# Cytochrome b subunit of succinate dehydrogenase SDH3 (SDH3), Pleurotus ostreatus

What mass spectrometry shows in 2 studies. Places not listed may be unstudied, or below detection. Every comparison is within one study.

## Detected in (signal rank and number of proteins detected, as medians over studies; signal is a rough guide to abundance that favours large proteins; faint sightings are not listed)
cultured cells; #1600 of 3500 (2 studies, 1400 to 1900)

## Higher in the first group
xylose only vs glucose only as carbon source [Pleurotus ostreatus mycelium grown in submerged culture]: 2.4x (n=2)
30% glucose/70% xylose vs glucose only as carbon source [Pleurotus ostreatus mycelium grown in submerged culture]: 1.6x (n=2)